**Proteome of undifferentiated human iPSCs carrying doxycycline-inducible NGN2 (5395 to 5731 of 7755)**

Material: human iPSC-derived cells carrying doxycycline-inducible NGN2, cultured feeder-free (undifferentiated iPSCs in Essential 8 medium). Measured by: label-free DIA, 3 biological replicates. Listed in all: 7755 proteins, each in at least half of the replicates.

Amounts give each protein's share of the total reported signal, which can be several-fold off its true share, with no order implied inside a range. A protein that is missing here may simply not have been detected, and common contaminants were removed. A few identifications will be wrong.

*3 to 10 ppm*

- ABCD4
- ABCG2
- ABL2
- ACD
- ADAM9
- ADAT3
- ADGRG2
- ADNP2
- AEBP1
- AGA
- AGAP1
- AGPAT2
- AKTIP
- ALAS1
- ANTXR1
- ANXA4
- AP4B1
- AP4M1
- APBB2
- APIP
- APOL2
- APOOL
- ARFGEF3
- ARHGAP18
- ARHGAP42
- ARHGEF11
- ARHGEF18
- ASPM
- ASRGL1
- ATG2B
- ATG4C
- ATP1B2
- BECN1
- BOLA3
- BORCS5
- BRAP
- BRD9
- C1orf174
- C2CD2
- CA8
- CACTIN
- CAPN7
- CCDC174
- CCDC71L
- CCDC8
- CCDC90B
- CCND1
- CCNL1
- CDC37L1
- CDCA7
- CDCP1
- CDK14
- CELSR2
- CEP20
- CEP41
- CEP78
- CERS1
- CERS5
- CFAP36
- CFAP97
- CHMP6
- CHSY1
- CIZ1
- CLSTN1
- CMC4
- CNTNAP2
- COL4A2
- COL6A2
- COMMD2
- COX11
- CRAT
- CRELD2
- CTTNBP2
- DAPK3
- DCP2
- DCUN1D3
- DDI1
- DESI2
- DGKZ
- DHDDS
- DHX34
- DIAPH3
- DNAJC1
- DNAJC21
- DOCK10
- DOCK4
- DPP9
- DUSP11
- E2F4
- EAPP
- EEIG2
- EGFR
- EPHB2
- ERICH1
- FAAH
- FAAP100
- FAM193A
- FAM76B
- FAM83F
- FBXL15
- FBXO11
- FBXO28
- FHIP2A
- FIRRM
- FKBP15
- FMNL3
- FN3K
- FRMD8
- GABARAPL1
- GABRB3
- GALNT17
- GALNT4
- GK
- GLCCI1
- GOLM2
- GPALPP1
- GRN
- GRPEL2
- HAUS2
- HELZ
- HMG20B
- HOOK3
- HPS3
- HPS5
- IBTK
- ICAM1
- ICAM3
- IKBIP
- ING5
- INIP
- INO80
- IRF2
- ISG20L2
- JADE1
- JADE2
- KDM5A
- KIAA0930
- KIAA1549
- KIT
- KLHL14
- KNL1
- KYAT1
- L3MBTL2
- LEFTY1
- LENG1
- LLPH
- LMO7
- LNPEP
- LRATD2
- LRIG1
- LRRC8D
- LRRFIP2
- MACROD1
- MALSU1
- MALT1
- MAPK9
- MARCHF5
- MARCHF6
- MARK1
- MASTL
- MBTPS2
- MCC
- MCRIP2
- MED13
- MED7
- Mgu
- MIER3
- MINDY2
- MIS18BP1
- MITD1
- MLLT10
- MME
- MNAT1
- MND1
- MOCS3
- MSL2
- MTARC1
- MTERF3
- MTERF4
- MTMR6
- NCAPH2
- NCEH1
- NCOR1
- NDE1
- NDST1
- NEDD4
- NFAT5
- NFATC1
- NFKB2
- NFX1
- NGLY1
- NLRX1
- NT5C3B
- NUDT15
- OGDHL
- OGFOD3
- ORC6
- OTULINL
- PANK1
- PANK2
- PANX1
- PCDH11X
- PCGF6
- PCNT
- PDRG1
- PDSS2
- PEAK1
- PEX10
- PGAP6
- PHLPP1
- PI4KB
- PIGL
- PIK3R2
- PKD2
- PKMYT1
- PLEKHA1
- PLEKHB2
- PLEKHG3
- PLSCR3
- PMS2
- POGK
- POMGNT1
- POMGNT2
- POTEJ
- PPP1R11
- PPP6R2
- PRAG1
- PRR11
- PSEN2
- PTCD2
- PTER
- PTMA
- PTN
- RAB28
- RAB31
- RABEP2
- RABGAP1L
- RANBP10
- RASSF8
- RB1CC1
- RCHY1
- RDH10
- REPIN1
- RERE
- REXO1
- RHOA
- RHOB
- RHPN2
- RIOX2
- RMI2
- RNF123
- RPUSD3
- RRAGC
- RRAS
- SAC3D1
- SAPCD2
- SARDH
- SEPHS2
- SETMAR
- SGTB
- SLC19A1
- SLC20A2
- SLC25A33
- SLITRK5
- SMAP2
- SMCR8
- SNAPC4
- SNX8
- SOS1
- SRCIN1
- ST7
- STARD4
- STEEP1
- SYNRG
- SYT3
- TADA3
- TAF1
- TAF9B
- TARBP1
- TASOR2
- TBC1D24
- TBCK
- TECPR2
- TFAP4
- TFDP1
- THNSL1
- TIMM17A
- TIMMDC1
- TLCD1
- TLK2
- TM2D3
- TMBIM6
- TMEM164
- TMEM177
- TMEM259
- TMEM59
- TMLHE
- TNFAIP1
- TOR4A
- TPRN
- TRAPPC10
- TRIM11
- TRIO
- TRPT1
- TSC1
- TTC39C
- TTC9
- TTL
- TUT1
- TUT7
- TXNL4B
- TYSND1
- UBE2F
- UBTD2
- USP33
- UST
- UTP23
- UXS1
- VGF
- VPS50
- WDR45B
- WDR54
- WDR62
- WDR73
- WDR81
- WEE1
- XYLT2
- YIF1A
- ZFAND5
- ZMYM1
- ZNF185
- ZNF292
- ZNF362
- ZNF384
- ZNF589
- ZNF629
- ZNRF2